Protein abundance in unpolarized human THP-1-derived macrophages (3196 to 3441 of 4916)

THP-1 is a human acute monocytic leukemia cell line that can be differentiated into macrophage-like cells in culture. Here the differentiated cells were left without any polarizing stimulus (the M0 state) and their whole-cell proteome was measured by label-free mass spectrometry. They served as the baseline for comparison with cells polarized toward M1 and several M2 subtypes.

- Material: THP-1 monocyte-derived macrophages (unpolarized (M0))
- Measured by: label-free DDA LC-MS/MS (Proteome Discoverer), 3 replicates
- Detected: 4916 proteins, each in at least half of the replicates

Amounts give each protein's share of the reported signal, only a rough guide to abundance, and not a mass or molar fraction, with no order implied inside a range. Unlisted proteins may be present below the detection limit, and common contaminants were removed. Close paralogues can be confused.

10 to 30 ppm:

| gene name | name |
| --- | --- |
| AAMP | Angio-associated migratory cell protein |
| ABCC1 | Multidrug resistance-associated protein 1 |
| ACOT11 | Acyl-coenzyme A thioesterase 11 |
| ACOT8 | Acyl-coenzyme A thioesterase 8 |
| ACP2 | Lysosomal acid phosphatase |
| AGMAT | Guanidino acid hydrolase, mitochondrial |
| ALG1 | Chitobiosyldiphosphodolichol beta-mannosyltransferase |
| ALG8 | Dolichyl pyrophosphate Glc1Man9GlcNAc2 alpha-1,3-glucosyltransferase |
| ANAPC1 | Anaphase-promoting complex subunit 1 |
| ANXA3 | Annexin A3 |
| APOBEC3C | DNA dC->dU-editing enzyme APOBEC-3C |
| APOO | MICOS complex subunit MIC26 |
| ARL2 | ADP-ribosylation factor-like protein 2 |
| ARL3 | ADP-ribosylation factor-like protein 3 |
| ASF1A | Histone chaperone ASF1A |
| ATG4B | Cysteine protease ATG4B |
| ATXN2 | Ataxin-2 |
| B4GALT1 | Beta-1,4-galactosyltransferase 1 |
| BAK1 | Bcl-2 homologous antagonist/killer |
| C5AR1 | C5a anaphylatoxin chemotactic receptor 1 |
| CARHSP1 | Calcium-regulated heat-stable protein 1 |
| CCDC12 | Coiled-coil domain-containing protein 12 |
| CCS | Copper chaperone for superoxide dismutase |
| CCZ1B | Vacuolar fusion protein CCZ1 homolog B |
| CD151 | CD151 antigen |
| CD74 | HLA class II histocompatibility antigen gamma chain |
| CDK9 | Cyclin-dependent kinase 9 |
| CEMIP | Cell migration-inducing and hyaluronan-binding protein |
| CENPV | Centromere protein V |
| CEPT1 | Choline/ethanolaminephosphotransferase 1 |
| CFAP20 | Cilia- and flagella-associated protein 20 |
| CHMP6 | Charged multivesicular body protein 6 |
| CHRAC1 | Chromatin accessibility complex protein 1 |
| CHURC1 | Protein Churchill |
| CIAO2A | Cytosolic iron-sulfur assembly component 2A |
| CMTM6 | CKLF-like MARVEL transmembrane domain-containing protein 6 |
| CNOT2 | CCR4-NOT transcription complex subunit 2 |
| COMMD3 | COMM domain-containing protein 3 |
| COPS7B | COP9 signalosome complex subunit 7b |
| COQ5 | 2-methoxy-6-polyprenyl-1,4-benzoquinol methylase, mitochondrial |
| CRYZ | Quinone oxidoreductase |
| CUSTOS | Protein CUSTOS |
| CYP51A1 | Lanosterol 14-alpha demethylase |
| DAP | Death-associated protein 1 |
| DCTD | Deoxycytidylate deaminase |
| DERA | Deoxyribose-phosphate aldolase |
| DGAT1 | Diacylglycerol O-acyltransferase 1 |
| DHRS7 | Dehydrogenase/reductase SDR family member 7 |
| DHX8 | ATP-dependent RNA helicase DHX8 |
| DPY30 | Protein dpy-30 homolog |
| DTX3L | E3 ubiquitin-protein ligase DTX3L |
| EGR2 | E3 SUMO-protein ligase EGR2 |
| ELOVL1 | Very long chain fatty acid elongase 1 |
| ERI3 | ERI1 exoribonuclease 3 |
| ERLEC1 | Endoplasmic reticulum lectin 1 |
| EXOC8 | Exocyst complex component 8 |
| F13A1 | Coagulation factor XIII A chain |
| FCHSD1 | F-BAR and double SH3 domains protein 1 |
| FLOT2 | Flotillin-2 |
| GDPGP1 | GDP-D-glucose phosphorylase 1 |
| GNB4 | Guanine nucleotide-binding protein subunit beta-4 |
| GNG11 | Guanine nucleotide-binding protein G(I)/G(S)/G(O) subunit gamma-11 |
| GPAT4 | Glycerol-3-phosphate acyltransferase 4 |
| GPHN | Gephyrin |
| HCK | Tyrosine-protein kinase HCK |
| HEXIM1 | Protein HEXIM1 |
| HIVEP3 | Transcription factor HIVEP3 |
| HLA-DRA | HLA class II histocompatibility antigen, DR alpha chain |
| IFITM1 | Interferon-induced transmembrane protein 1 |
| INPP1 | Inositol polyphosphate 1-phosphatase |
| INTS7 | Integrator complex subunit 7 |
| IQSEC1 | IQ motif and SEC7 domain-containing protein 1 |
| IRF9 | Interferon regulatory factor 9 |
| ITM2B | Integral membrane protein 2B |
| ITPRID2 | Protein ITPRID2 |
| JUND | Transcription factor JunD |
| L3HYPDH | Trans-3-hydroxy-L-proline dehydratase |
| LEO1 | RNA polymerase-associated protein LEO1 |
| LPCAT3 | Lysophospholipid acyltransferase 5 |
| LRP1 | Prolow-density lipoprotein receptor-related protein 1 |
| LYRM7 | Complex III assembly factor LYRM7 |
| MAGED2 | Melanoma-associated antigen D2 |
| MAIP1 | m-AAA protease-interacting protein 1, mitochondrial |
| MAP3K4 | Mitogen-activated protein kinase kinase kinase 4 |
| MAP3K7 | Mitogen-activated protein kinase kinase kinase 7 |
| MBD3 | Methyl-CpG-binding domain protein 3 |
| MBOAT7 | Membrane-bound acylglycerophosphatidylinositol O-acyltransferase MBOAT7 |
| MFAP1 | Microfibrillar-associated protein 1 |
| MICOS10 | MICOS complex subunit MIC10 |
| MRPL18 | Large ribosomal subunit protein uL18m |
| MRPL43 | Large ribosomal subunit protein mL43 |
| MRPL48 | Large ribosomal subunit protein mL48 |
| MRPL50 | Large ribosomal subunit protein mL50 |
| MRPS25 | Small ribosomal subunit protein mS25 |
| MRPS28 | Small ribosomal subunit protein bS1m |
| MRPS35 | Small ribosomal subunit protein mS35 |
| MT-CO1 | Cytochrome c oxidase subunit 1 |
| NADSYN1 | Glutamine-dependent NAD(+) synthetase |
| NDUFA6 | NADH dehydrogenase [ubiquinone] 1 alpha subcomplex subunit 6 |
| NDUFS4 | NADH dehydrogenase [ubiquinone] iron-sulfur protein 4, mitochondrial |
| NELFB | Negative elongation factor B |
| NOP10 | H/ACA ribonucleoprotein complex subunit 3 |
| NT5C | 5'(3')-deoxyribonucleotidase, cytosolic type |
| NUDT14 | Uridine diphosphate glucose pyrophosphatase NUDT14 |
| NUP58 | Nucleoporin p58/p45 |
| NVL | Nuclear valosin-containing protein-like |
| NXT2 | NTF2-related export protein 2 |
| OTUD4 | OTU domain-containing protein 4 |
| OTUD6B | Deubiquitinase OTUD6B |
| PAAF1 | Proteasomal ATPase-associated factor 1 |
| PAPSS2 | Bifunctional 3'-phosphoadenosine 5'-phosphosulfate synthase 2 |
| PARP9 | Protein mono-ADP-ribosyltransferase PARP9 |
| PCBD1 | Pterin-4-alpha-carbinolamine dehydratase |
| PEF1 | Peflin |
| PELO | Protein pelota homolog |
| PITHD1 | PITH domain-containing protein 1 |
| PITPNA | Phosphatidylinositol transfer protein alpha isoform |
| PLA2G15 | Lysosomal phospholipase A and acyltransferase |
| PLEKHO1 | Pleckstrin homology domain-containing family O member 1 |
| PNO1 | RNA-binding protein PNO1 |
| POLR1D | DNA-directed RNA polymerases I and III subunit RPAC2 |
| POLR2C | DNA-directed RNA polymerase II subunit RPB3 |
| POLR2L | DNA-directed RNA polymerases I, II, and III subunit RPABC5 |
| PPIP5K2 | Inositol hexakisphosphate and diphosphoinositol-pentakisphosphate kinase 2 |
| PPP1R12C | Protein phosphatase 1 regulatory subunit 12C |
| PRCP | Lysosomal Pro-X carboxypeptidase |
| PTGR2 | Prostaglandin reductase 2 |
| QTRT1 | Queuine tRNA-ribosyltransferase catalytic subunit 1 |
| RALA | Ras-related protein Ral-A |
| RANBP9 | Ran-binding protein 9 |
| RAPGEF1 | Rap guanine nucleotide exchange factor 1 |
| RBM19 | Probable RNA-binding protein 19 |
| RFC4 | Replication factor C subunit 4 |
| RFTN1 | Raftlin |
| RNF114 | E3 ubiquitin-protein ligase RNF114 |
| RPIA | Ribose-5-phosphate isomerase |
| RTF1 | RNA polymerase-associated protein RTF1 homolog |
| RUNX3 | Runt-related transcription factor 3 |
| S100A10 | Protein S100-A10 |
| SAP130 | Histone deacetylase complex subunit SAP130 |
| SASH3 | SAM and SH3 domain-containing protein 3 |
| SCYL2 | SCY1-like protein 2 |
| SDF2 | Stromal cell-derived factor 2 |
| SELENOT | Thioredoxin reductase-like selenoprotein T |
| SHOC2 | Leucine-rich repeat protein SHOC-2 |
| SLAMF8 | SLAM family member 8 |
| SLC25A32 | Solute carrier family 25 member 32 |
| SLC35A4 | SLC35A4 upstream open reading frame protein |
| SLC38A2 | Sodium-coupled neutral amino acid symporter 2 |
| SLC39A14 | Metal cation symporter ZIP14 |
| SLFN11 | Schlafen family member 11 |
| SMAD2 | Mothers against decapentaplegic homolog 2 |
| SMARCA4 | SWI/SNF-related matrix-associated actin-dependent regulator of chromatin subfamily A member 4 |
| SPPL2A | Signal peptide peptidase-like 2A |
| SSH3 | Protein phosphatase Slingshot homolog 3 |
| STRN | Striatin |
| STRN4 | Striatin-4 |
| SYNE3 | Nesprin-3 |
| TAF5 | Transcription initiation factor TFIID subunit 5 |
| TARS2 | Threonine--tRNA ligase, mitochondrial |
| TBC1D10B | TBC1 domain family member 10B |
| THUMPD3 | tRNA (guanine(6)-N(2))-methyltransferase THUMP3 |
| TIMP1 | Metalloproteinase inhibitor 1 |
| TMEM214 | Transmembrane protein 214 |
| TMEM41B | Transmembrane protein 41B |
| TMF1 | TATA element modulatory factor |
| TNFAIP8L3 | Tumor necrosis factor alpha-induced protein 8-like protein 3 |
| TOR1B | Torsin-1B |
| TPMT | Thiopurine S-methyltransferase |
| TRAPPC5 | Trafficking protein particle complex subunit 5 |
| TRNT1 | CCA tRNA nucleotidyltransferase 1, mitochondrial |
| UBAC2 | Ubiquitin-associated domain-containing protein 2 |
| UBL4A | Ubiquitin-like protein 4A |
| UCK2 | Uridine-cytidine kinase 2 |
| USF1 | Upstream stimulatory factor 1 |
| UTP20 | Small subunit processome component 20 homolog |
| VKORC1L1 | Vitamin K epoxide reductase complex subunit 1-like protein 1 |
| WDR75 | WD repeat-containing protein 75 |
| YIF1B | Protein YIF1B |
| ZC3H13 | Zinc finger CCCH domain-containing protein 13 |
| ZNF428 | Zinc finger protein 428 |
| ZNF638 | Zinc finger protein 638 |

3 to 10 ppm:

| symbol | protein name |
| --- | --- |
| AATF | Protein AATF |
| ABI2 | Abl interactor 2 |
| ADAP1 | Arf-GAP with dual PH domain-containing protein 1 |
| ADGRE2 | Adhesion G protein-coupled receptor E2 |
| ANKRD22 | Ankyrin repeat domain-containing protein 22 |
| ARFGEF2 | Brefeldin A-inhibited guanine nucleotide-exchange protein 2 |
| ARFIP2 | Arfaptin-2 |
| ARIH1 | E3 ubiquitin-protein ligase ARIH1 |
| BMP8B | Bone morphogenetic protein 8B |
| CCDC9 | Coiled-coil domain-containing protein 9 |
| CD40 | Tumor necrosis factor receptor superfamily member 5 |
| CD84 | SLAM family member 5 |
| CHD1L | Chromodomain-helicase-DNA-binding protein 1-like |
| CNOT7 | CCR4-NOT transcription complex subunit 7 |
| COG3 | Conserved oligomeric Golgi complex subunit 3 |
| CTTNBP2NL | CTTNBP2 N-terminal-like protein |
| DAXX | Death domain-associated protein 6 |
| DDRGK1 | DDRGK domain-containing protein 1 |
| DDX60 | Probable ATP-dependent RNA helicase DDX60 |
| DHFR | Dihydrofolate reductase |
| EXOC2 | Exocyst complex component 2 |
| EXOC6 | Exocyst complex component 6 |
| FAM20B | Glycosaminoglycan xylosylkinase |
| FAM76B | Protein FAM76B |
| FLYWCH2 | FLYWCH family member 2 |
| GNE | Bifunctional UDP-N-acetylglucosamine 2-epimerase/N-acetylmannosamine kinase |
| HARS2 | Histidine--tRNA ligase, mitochondrial |
| IREB2 | Iron-responsive element-binding protein 2 |
| LARS2 | Leucine--tRNA ligase, mitochondrial |
| LRCH1 | Leucine-rich repeat and calponin homology domain-containing protein 1 |
| MICOS13 | MICOS complex subunit MIC13 |
| MORF4L1 | Mortality factor 4-like protein 1 |
| MRPS17 | Small ribosomal subunit protein uS17m |
| NACC1 | Nucleus accumbens-associated protein 1 |
| NDC1 | Nucleoporin NDC1 |
| NECTIN2 | Nectin-2 |
| PARN | Poly(A)-specific ribonuclease PARN |
| PCCA | Propionyl-CoA carboxylase alpha chain, mitochondrial |
| PCYOX1L | Prenylcysteine oxidase 1-like |
| PDLIM2 | PDZ and LIM domain protein 2 |
| PIGK | GPI-anchor transamidase |
| POLR1A | DNA-directed RNA polymerase I subunit RPA1 |
| POLR2I | DNA-directed RNA polymerase II subunit RPB9 |
| POU2F2 | POU domain, class 2, transcription factor 2 |
| PPFIA1 | Liprin-alpha-1 |
| PWP1 | Periodic tryptophan protein 1 homolog |
| QRSL1 | Glutamyl-tRNA(Gln) amidotransferase subunit A, mitochondrial |
| QTRT2 | Queuine tRNA-ribosyltransferase accessory subunit 2 |
| RAF1 | RAF proto-oncogene serine/threonine-protein kinase |
| SCLY | Selenocysteine lyase |
| SMAP1 | Stromal membrane-associated protein 1 |
| SMIM20 | Small integral membrane protein 20 |
| TBC1D2 | TBC1 domain family member 2A |
| TERF2 | Telomeric repeat-binding factor 2 |
| TMEM30A | Cell cycle control protein 50A |
| TOE1 | Target of EGR1 protein 1 |
| TOR4A | Torsin-4A |
| TRIP4 | Activating signal cointegrator 1 |
| TTC39B | Tetratricopeptide repeat protein 39B |
| TTC4 | Tetratricopeptide repeat protein 4 |
| UAP1 | UDP-N-acetylhexosamine pyrophosphorylase |
| UHRF1 | E3 ubiquitin-protein ligase UHRF1 |
| URM1 | Ubiquitin-related modifier 1 |
| YIPF4 | Protein YIPF4 |